Anti-FLAG pull-downs of Flag-tagged versus untagged HMGB1 from unstimulated mouse SIM-A9 microglial culture supernatant

SIM-A9 is a spontaneously immortalized mouse microglial cell line. The cells were engineered to express either 3xFlag-tagged or untagged HMGB1 under a doxycycline-inducible promoter, then kept without LPS for a day in serum-free medium. HMGB1 is a nuclear DNA-binding protein that cells release as an alarmin, or danger signal. Secreted proteins in the culture medium were captured on anti-FLAG beads, and the untagged-HMGB1 cells served as the background control for nonspecific binding.

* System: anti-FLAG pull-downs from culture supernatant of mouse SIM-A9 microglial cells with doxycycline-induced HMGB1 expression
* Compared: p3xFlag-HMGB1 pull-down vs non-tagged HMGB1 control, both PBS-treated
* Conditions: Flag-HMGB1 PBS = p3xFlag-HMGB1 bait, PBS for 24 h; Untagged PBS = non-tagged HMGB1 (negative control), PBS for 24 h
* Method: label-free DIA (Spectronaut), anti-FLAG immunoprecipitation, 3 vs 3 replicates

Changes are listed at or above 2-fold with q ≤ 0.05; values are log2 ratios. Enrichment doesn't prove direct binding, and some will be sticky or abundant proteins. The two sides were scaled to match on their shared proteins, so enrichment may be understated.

Of 1504 proteins tested, 1 was enriched.

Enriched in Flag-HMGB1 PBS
Hmgb1: +5.1, 3/3 agree.

The tagged bait is strongly enriched over the untagged control, which confirms the capture worked. No other protein passes the strict cut-off in resting cells, but weaker associations may fall below it; the study reports ribosomal protein eS7 with HMGB1 in both resting and LPS-treated cells. The three replicates per group are technical replicates, not independent biological samples.